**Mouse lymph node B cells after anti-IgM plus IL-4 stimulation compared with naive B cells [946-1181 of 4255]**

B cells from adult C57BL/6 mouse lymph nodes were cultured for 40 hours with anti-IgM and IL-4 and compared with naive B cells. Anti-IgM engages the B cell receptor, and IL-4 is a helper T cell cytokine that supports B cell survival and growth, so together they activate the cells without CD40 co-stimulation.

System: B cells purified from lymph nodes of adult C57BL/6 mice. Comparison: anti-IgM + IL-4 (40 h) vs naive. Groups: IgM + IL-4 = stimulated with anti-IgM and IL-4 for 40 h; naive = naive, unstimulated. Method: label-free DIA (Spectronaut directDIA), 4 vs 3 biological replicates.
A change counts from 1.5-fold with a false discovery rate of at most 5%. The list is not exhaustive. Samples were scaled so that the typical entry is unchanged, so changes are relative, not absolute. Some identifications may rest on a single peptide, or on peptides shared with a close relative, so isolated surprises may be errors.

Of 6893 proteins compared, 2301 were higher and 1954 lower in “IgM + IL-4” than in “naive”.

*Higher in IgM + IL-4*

| symbol | name | factor | consistent replicates |
| --- | --- | --- | --- |
| Tfb1m | Dimethyladenosine transferase 1, mitochondrial | 4.9-fold | 4/4 |
| Retreg1 | Reticulophagy regulator 1 | 4.9-fold | 4/4 |
| Jak2 | Tyrosine-protein kinase JAK2 | 4.9-fold | 4/4 |
| Rps6kc1 | Ribosomal protein S6 kinase delta-1 | 4.9-fold | 4/4 |
| Galns | N-acetylgalactosamine-6-sulfatase | 4.9-fold | 4/4 |
| Pms1 | Q8PMS1 homolog 1, mismatch repair system component | 4.9-fold | 4/4 |
| Tcf25 | Ribosome quality control complex subunit TCF25 | 4.9-fold | 4/4 |
| Ctps1 | CTP synthase 1 | 4.9-fold | 4/4 |
| Ampd2 | AMP deaminase 2 | 4.9-fold | 4/4 |
| Uqcc1 | Ubiquinol-cytochrome c reductase complex assembly factor 1 | 4.9-fold | 4/4 |
| Cdk2ap1 | Cyclin-dependent kinase 2-associated protein 1 | 4.9-fold | 4/4 |
| Tcf12 | Transcription factor 12 | 4.8-fold | 4/4 |
| Phf20 | PHD finger protein 20 | 4.8-fold | 4/4 |
| Znf728 | Zinc finger protein 728 | 4.8-fold | 4/4 |
| Nufip2 | FMR1-interacting protein NUFIP2 | 4.8-fold | 4/4 |
| Larp1 | La-related protein 1 | 4.8-fold | 4/4 |
| Ftsj1 | tRNA (cytidine(32)/guanosine(34)-2'-O)-methyltransferase | 4.8-fold | 4/4 |
| Morf4l2 | Mortality factor 4-like protein 2 | 4.8-fold | 4/4 |
| Pola2 | DNA polymerase alpha subunit B | 4.8-fold | 4/4 |
| Samd4b | Protein Smaug homolog 2 | 4.8-fold | 4/4 |
| Mgrn1 | E3 ubiquitin-protein ligase MGRN1 | 4.7-fold | 4/4 |
| Eef1akmt1 | EEF1A lysine methyltransferase 1 | 4.7-fold | 4/4 |
| Nolc1 | Nucleolar and coiled-body phosphoprotein 1 | 4.7-fold | 4/4 |
| Cep63 | Centrosomal protein of 63 kDa | 4.7-fold | 4/4 |
| Ankrd49 | Ankyrin repeat domain-containing protein 49 | 4.7-fold | 4/4 |
| Gaa | Lysosomal alpha-glucosidase | 4.7-fold | 4/4 |
| Aars2 | Alanine--tRNA ligase, mitochondrial | 4.7-fold | 4/4 |
| Nenf | Neudesin | 4.7-fold | 4/4 |
| Naa20 | N-alpha-acetyltransferase 20 | 4.7-fold | 4/4 |
| Prmt6 | Protein arginine N-methyltransferase 6 | 4.7-fold | 4/4 |
| Cbx4 | E3 SUMO-protein ligase CBX4 | 4.7-fold | 4/4 |
| Ankrd17 | Ankyrin repeat domain-containing protein 17 | 4.7-fold | 4/4 |
| Srm | Spermidine synthase | 4.7-fold | 4/4 |
| Patj | InaD-like protein | 4.6-fold | 4/4 |
| Pcgf5 | Polycomb group RING finger protein 5 | 4.6-fold | 4/4 |
| Rpl13a | Large ribosomal subunit protein uL13 | 4.6-fold | 4/4 |
| Gspt2 | Eukaryotic peptide chain release factor GTP-binding subunit ERF3B | 4.6-fold | 4/4 |
| Mettl15 | 12S rRNA N(4)-cytidine methyltransferase METTL15 | 4.6-fold | 4/4 |
| Znf511 | Zinc finger protein 511 | 4.6-fold | 4/4 |
| Rpl15 | Large ribosomal subunit protein eL15 | 4.6-fold | 4/4 |
| Nfx1 | Transcriptional repressor NF-X1 | 4.6-fold | 4/4 |
| Iqcb1 | IQ calmodulin-binding motif-containing protein 1 | 4.6-fold | 4/4 |
| Wrn | Bifunctional 3'-5' exonuclease/ATP-dependent helicase WRN | 4.6-fold | 4/4 |
| Ric1 | Guanine nucleotide exchange factor subunit RIC1 | 4.6-fold | 4/4 |
| Abhd6 | Monoacylglycerol lipase ABHD6 | 4.6-fold | 4/4 |
| Herc2 | E3 ubiquitin-protein ligase HERC2 | 4.6-fold | 4/4 |
| Mdn1 | A2Midasin | 4.5-fold | 4/4 |
| Slc31a1 | High affinity copper uptake protein 1 | 4.5-fold | 4/4 |
| Gtpbp6 | Putative GTP-binding protein 6 | 4.5-fold | 4/4 |
| Stmn2 | Stathmin-2 | 4.5-fold | 4/4 |
| Nsd1 | Histone-lysine N-methyltransferase, H3 lysine-36 specific | 4.5-fold | 4/4 |
| Mvk | Mevalonate kinase | 4.5-fold | 4/4 |
| Nectin1 | Nectin-1 | 4.5-fold | 3/3 |
| Hat1 | Histone acetyltransferase type B catalytic subunit | 4.5-fold | 4/4 |
| Znf330 | Zinc finger protein 330 | 4.5-fold | 4/4 |
| Ugdh | UDP-glucose 6-dehydrogenase | 4.5-fold | 4/4 |
| Setd6 | N-lysine methyltransferase SETD6 | 4.5-fold | 4/4 |
| Cars1 | Cysteine--tRNA ligase, cytoplasmic | 4.5-fold | 4/4 |
| Pam16 | Mitochondrial import inner membrane translocase subunit TIM16 | 4.5-fold | 4/4 |
| Ucp2 | Dicarboxylate carrier UCP2 | 4.5-fold | 4/4 |
| Zng1 | Zinc-regulated GTPase metalloprotein activator 1 | 4.5-fold | 4/4 |
| Lap3 | Cytosol aminopeptidase | 4.5-fold | 4/4 |
| Polr1b | DNA-directed RNA polymerase I subunit RPA2 | 4.5-fold | 4/4 |
| Thap4 | Peroxynitrite isomerase THAP4 | 4.5-fold | 4/4 |
| Dhx32 | Putative pre-mRNA-splicing factor ATP-dependent RNA helicase DHX32 | 4.4-fold | 4/4 |
| Shmt2 | Serine hydroxymethyltransferase, mitochondrial | 4.4-fold | 4/4 |
| Faap100 | Fanconi anemia core complex-associated protein 100 | 4.4-fold | 4/4 |
| Pdk2 | [Pyruvate dehydrogenase (acetyl-transferring)] kinase isozyme 2, mitochondrial | 4.4-fold | 4/4 |
| Bnip3l | BCL2/adenovirus E1B 19 kDa protein-interacting protein 3-like | 4.4-fold | 4/4 |
| Clcn3 | H(+)/Cl(-) exchange transporter 3 | 4.4-fold | 4/4 |
| Higd1a | HIG1 domain family member 1A, mitochondrial | 4.4-fold | 4/4 |
| Abcf2 | ATP-binding cassette sub-family F member 2 | 4.4-fold | 4/4 |
| Tmem39b | Transmembrane protein 39B | 4.4-fold | 4/4 |
| Srpk1 | SRSF protein kinase 1 | 4.3-fold | 4/4 |
| Nt5dc3 | 5'-nucleotidase domain-containing protein 3 | 4.3-fold | 4/4 |
| Dnajb12 | DnaJ homolog subfamily B member 12 | 4.3-fold | 4/4 |
| Katna1 | Katanin p60 ATPase-containing subunit A1 | 4.3-fold | 4/4 |
| Trim27 | Zinc finger protein RFP | 4.3-fold | 4/4 |
| Cfap298 | Cilia- and flagella-associated protein 298 | 4.3-fold | 4/4 |

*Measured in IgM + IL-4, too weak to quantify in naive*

| gene | name | replicates detected |
| --- | --- | --- |
| Parvb | Beta-parvin | 4/4 |
| Timm8b | Mitochondrial import inner membrane translocase subunit Tim8 B | 4/4 |
| Cd9 | CD9 antigen | 4/4 |
| Dcbld1 | Discoidin, CUB and LCCL domain-containing protein 1 | 4/4 |
| Lrrc8d | Volume-regulated anion channel subunit LRRC8D | 4/4 |
| Pyroxd1 | Pyridine nucleotide-disulfide oxidoreductase domain-containing protein 1 | 4/4 |
| Trappc6a | Trafficking protein particle complex subunit 6A | 4/4 |
| Tfb2m | Dimethyladenosine transferase 2, mitochondrial | 4/4 |
| Per1 | Period circadian protein homolog 1 | 4/4 |
| Zzz3 | ZZ-type zinc finger-containing protein 3 | 4/4 |
| Cenpk | Centromere protein K | 4/4 |
| Ska1 | SKA complex subunit 1 | 4/4 |
| Smyd2 | N-lysine methyltransferase SMYD2 | 4/4 |
| Smyd4 | Protein-lysine N-methyltransferase SMYD4 | 4/4 |
| Gpsm3 | G-protein-signaling modulator 3 | 4/4 |
| Polr3g | DNA-directed RNA polymerase III subunit RPC7 | 4/4 |
| Tmtc4 | Protein O-mannosyl-transferase TMTC4 | 4/4 |
| Mastl | Serine/threonine-protein kinase greatwall | 4/4 |
| Kif18a | Kinesin-like protein KIF18A | 4/4 |
| Pmm1 | Phosphomannomutase 1 | 4/4 |
| Cenps | Centromere protein S | 4/4 |
| Donson | Protein downstream neighbor of Son | 4/4 |
| Sumf1 | Formylglycine-generating enzyme | 4/4 |
| Stxbp1 | Syntaxin-binding protein 1 | 4/4 |
| Cldnd1 | Claudin domain-containing protein 1 | 4/4 |
| Il2ra | Interleukin-2 receptor subunit alpha | 4/4 |
| Q99KU6 | Bombesin receptor-activated protein C6orf89 homolog | 4/4 |
| Vps37c | Vacuolar protein sorting-associated protein 37C | 4/4 |
| Btbd1 | BTB/POZ domain-containing protein 1 | 4/4 |
| Ext2 | Exostosin-2 | 4/4 |
| Alkbh8 | tRNA (carboxymethyluridine(34)-5-O)-methyltransferase ALKBH8 | 4/4 |
| Nr4a3 | Nuclear receptor subfamily 4 group A member 3 | 4/4 |
| St7 | Suppressor of tumorigenicity 7 protein | 4/4 |
| Zkscan1 | Zinc finger protein with KRAB and SCAN domains 1 | 4/4 |
| Cdc7 | Cell division cycle 7-related protein kinase | 4/4 |
| Znf428 | Zinc finger protein 428 | 4/4 |
| Eme1 | Structure-specific endonuclease subunit EME1 | 4/4 |
| Tmem62 | Transmembrane protein 62 | 4/4 |
| Gnptg | N-acetylglucosamine-1-phosphotransferase subunit gamma | 4/4 |
| B4galt5 | Beta-1,4-galactosyltransferase 5 | 4/4 |
| Mef2b | Myocyte-specific enhancer factor 2B | 4/4 |
| Polh | DNA polymerase eta | 4/4 |
| Hmg20b | SWI/SNF-related matrix-associated actin-dependent regulator of chromatin subfamily E member 1-related | 4/4 |
| Sc5d | Lathosterol oxidase | 4/4 |
| Rbbp8 | DNA endonuclease RBBP8 | 4/4 |
| Ift140 | Intraflagellar transport protein 140 homolog | 4/4 |
| Erf | ETS domain-containing transcription factor ERF | 4/4 |
| Clk1 | Dual specificity protein kinase CLK1 | 4/4 |
| Uxs1 | UDP-glucuronic acid decarboxylase 1 | 4/4 |
| Atp13a3 | Polyamine-transporting ATPase 13A3 | 4/4 |
| Mis18a | Protein Mis18-alpha | 4/4 |
| Cox11 | Cytochrome c oxidase assembly protein COX11, mitochondrial | 4/4 |
| Mcm9 | DNA helicase MCM9 | 4/4 |
| E2f8 | Transcription factor E2F8 | 4/4 |
| Mettl5 | rRNA N(6)-adenosine-methyltransferase METTL5 | 4/4 |
| Tmub2 | Transmembrane and ubiquitin-like domain-containing protein 2 | 4/4 |
| Kct2 | Keratinocyte-associated transmembrane protein 2 | 4/4 |
| Cox19 | Cytochrome c oxidase assembly protein COX19 | 4/4 |
| Selplg | P-selectin glycoprotein ligand 1 | 4/4 |
| Hrob | Homologous recombination OB-fold protein | 4/4 |
| Jmy | Junction-mediating and -regulatory protein | 4/4 |
| Znf277 | Zinc finger protein 277 | 4/4 |
| Tnfrsf18 | Tumor necrosis factor receptor superfamily member 18 | 4/4 |
| Neil3 | Endonuclease 8-like 3 | 4/4 |
| Ift25 | Intraflagellar transport protein 25 homolog | 4/4 |
| Cflar | CASP8 and FADD-like apoptosis regulator | 4/4 |
| Pkmyt1 | Membrane-associated tyrosine- and threonine-specific cdc2-inhibitory kinase | 4/4 |
| E2f2 | Transcription factor E2F2 | 4/4 |
| Rai14 | Ankycorbin | 4/4 |
| Cdc6 | Cell division control protein 6 homolog | 4/4 |
| Ubxn2a | UBX domain-containing protein 2A | 4/4 |
| Rpp21 | Ribonuclease P protein subunit p21 | 4/4 |
| Ncbp2as2 | A0A0J9RIKEN cDNA 0610012G03 gene | 4/4 |
| Tm2d3 | TM2 domain-containing protein 3 | 4/4 |
| Zbed6 | Zinc finger BED domain-containing protein 6 | 4/4 |
| Dctd | Deoxycytidylate deaminase | 4/4 |
| Shisa8 | Protein shisa-8 | 4/4 |
| Apobec2 | C->U-editing enzyme APOBEC-2 | 4/4 |

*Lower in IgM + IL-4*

| symbol | protein | factor | consistent replicates |
| --- | --- | --- | --- |
| Rbmxl1 | RNA binding motif protein, X-linked-like-1 | 5.1-fold | 4/4 |
| Gbp4 | Guanylate-binding protein 4 | 5.1-fold | 4/4 |
| Znf512 | Zinc finger protein 512 | 5.1-fold | 4/4 |
| Usb1 | U6 snRNA phosphodiesterase 1 | 5.1-fold | 4/4 |
| Elk3 | ETS domain-containing protein Elk-3 | 5.1-fold | 3/3 |
| Rhoh | Rho-related GTP-binding protein RhoH | 5.1-fold | 4/4 |
| Hsd17b11 | Estradiol 17-beta-dehydrogenase 11 | 5.1-fold | 4/4 |
| Osbpl5 | Oxysterol-binding protein-related protein 5 | 5.1-fold | 4/4 |
| Tmem63a | Mechanosensitive cation channel TMEM63A | 5.1-fold | 4/4 |
| P01804 | Ig heavy chain V-III region HPC76 | 5.1-fold | 3/3 |
| Klhl36 | Kelch-like protein 36 | 5.1-fold | 4/4 |
| Zmynd11 | Zinc finger MYND domain-containing protein 11 | 5-fold | 4/4 |
| Ikzf3 | Zinc finger protein Aiolos | 5-fold | 4/4 |
| Jakmip1 | Janus kinase and microtubule-interacting protein 1 | 5-fold | 4/4 |
| Trim65 | E3 ubiquitin-protein ligase TRIM65 | 5-fold | 4/4 |
| Rad9a | Cell cycle checkpoint control protein RAD9A | 5-fold | 4/4 |
| Sap30l | Histone deacetylase complex subunit SAP30L | 5-fold | 3/3 |
| Uckl1 | Uridine-cytidine kinase-like 1 | 5-fold | 4/4 |
| Abcg1 | ATP-binding cassette sub-family G member 1 | 5-fold | 3/3 |
| Myh11 | Myosin-11 | 5-fold | 4/4 |
| Vim | Vimentin | 5-fold | 4/4 |
| Rps6ka4 | Ribosomal protein S6 kinase alpha-4 | 5-fold | 4/4 |
| Fcmr | Immunoglobulin mu Fc receptor | 4.9-fold | 4/4 |
| Ccsap | Centriole, cilia and spindle-associated protein | 4.9-fold | 2/2 |
| Park7 | Parkinson disease protein 7 homolog | 4.9-fold | 4/4 |
| Abcd1 | ATP-binding cassette sub-family D member 1 | 4.9-fold | 4/4 |
| Brms1l | Breast cancer metastasis-suppressor 1-like protein | 4.9-fold | 4/4 |
| Prr12 | Proline-rich protein 12 | 4.9-fold | 4/4 |
| Arhgap15 | Rho GTPase-activating protein 15 | 4.9-fold | 4/4 |
| Arhgef11 | Q68Rho guanine nucleotide exchange factor (GEF) 11 | 4.9-fold | 4/4 |
| Ighv2-5 | A0A075B5Immunoglobulin heavy variable 2-5 | 4.8-fold | 4/4 |
| Parp1 | Poly [ADP-ribose] polymerase 1 | 4.8-fold | 4/4 |
| Abl1 | Tyrosine-protein kinase ABL1 | 4.8-fold | 4/4 |
| Ctdsp1 | Carboxy-terminal domain RNA polymerase II polypeptide A small phosphatase 1 | 4.8-fold | 4/4 |
| Cd47 | Leukocyte surface antigen CD47 | 4.8-fold | 4/4 |
| Setd1b | Histone-lysine N-methyltransferase SETD1B | 4.8-fold | 4/4 |
| Msl3 | MSL complex subunit 3 | 4.8-fold | 4/4 |
| RtcA | RNA 3'-terminal phosphate cyclase | 4.8-fold | 4/4 |
| P2rx4 | P2X purinoceptor 4 | 4.8-fold | 4/4 |
| Aldh2 | Aldehyde dehydrogenase, mitochondrial | 4.8-fold | 4/4 |
| Castor1 | Cytosolic arginine sensor for mTORC1 subunit 1 | 4.8-fold | 2/2 |
| Limd2 | LIM domain-containing protein 2 | 4.8-fold | 4/4 |
| Crip1 | Cysteine-rich protein 1 | 4.8-fold | 4/4 |
| Hsd11b1 | 11-beta-hydroxysteroid dehydrogenase 1 | 4.8-fold | 4/4 |
| Nucb2 | Nucleobindin-2 | 4.7-fold | 4/4 |
| Kctd18 | Q6Kctd18 protein | 4.7-fold | 4/4 |
| Cbx8 | Chromobox protein homolog 8 | 4.7-fold | 4/4 |
| Tbc1d8b | TBC1 domain family member 8B | 4.7-fold | 4/4 |
| Rab4b | Ras-related protein Rab-4B | 4.7-fold | 4/4 |
| Cotl1 | Coactosin-like protein | 4.7-fold | 4/4 |
| Parp3 | Protein mono-ADP-ribosyltransferase PARP3 | 4.7-fold | 4/4 |
| Blk | Tyrosine-protein kinase Blk | 4.7-fold | 4/4 |
| Hmgn1 | Non-histone chromosomal protein HMG-14 | 4.7-fold | 4/4 |
| Ivd | Isovaleryl-CoA dehydrogenase, mitochondrial | 4.7-fold | 4/4 |
| Pcmtd1 | Protein-L-isoaspartate O-methyltransferase domain-containing protein 1 | 4.7-fold | 4/4 |
| H1-3 | Histone H1.3 | 4.7-fold | 4/4 |
| Ankrd44 | Serine/threonine-protein phosphatase 6 regulatory ankyrin repeat subunit B | 4.7-fold | 4/4 |
| Daxx | Death domain-associated protein 6 | 4.7-fold | 4/4 |
| Tmem43 | Transmembrane protein 43 | 4.6-fold | 4/4 |
| Nsmce1 | Non-structural maintenance of chromosomes element 1 homolog | 4.6-fold | 4/4 |
| Sirt7 | NAD-dependent protein deacetylase sirtuin-7 | 4.6-fold | 4/4 |
| Lgals8 | Galectin-8 | 4.6-fold | 4/4 |
| Arhgap4 | Q80Rho GTPase activating protein 4 | 4.6-fold | 4/4 |
| Nqo2 | Ribosyldihydronicotinamide dehydrogenase [quinone] | 4.6-fold | 4/4 |
| Map4k4 | Mitogen-activated protein kinase kinase kinase kinase 4 | 4.6-fold | 4/4 |
| Pnkp | Bifunctional polynucleotide phosphatase/kinase | 4.5-fold | 4/4 |
| Gimap1 | GTPase IMAP family member 1 | 4.5-fold | 4/4 |
| Fcsk | L-fucose kinase | 4.5-fold | 4/4 |
| Slc25a53 | A2Solute carrier family 25, member 53 | 4.5-fold | 4/4 |
| Rbbp9 | Serine hydrolase RBBP9 | 4.5-fold | 4/4 |
| Btla | B- and T-lymphocyte attenuator | 4.5-fold | 4/4 |
| Zdbf2 | DBF4-type zinc finger-containing protein 2 homolog | 4.5-fold | 3/3 |
| Senp7 | Sentrin-specific protease 7 | 4.5-fold | 4/4 |
| Gba2 | Non-lysosomal glucosylceramidase | 4.5-fold | 4/4 |
| Ahsg | Alpha-2-HS-glycoprotein | 4.4-fold | 4/4 |
| Dffa | DNA fragmentation factor subunit alpha | 4.4-fold | 4/4 |
| Fam107b | Protein FAM107B | 4.4-fold | 4/4 |
| Kcnab2 | Voltage-gated potassium channel subunit beta-2 | 4.4-fold | 4/4 |
| S100a11 | Protein S100-A11 | 4.4-fold | 4/4 |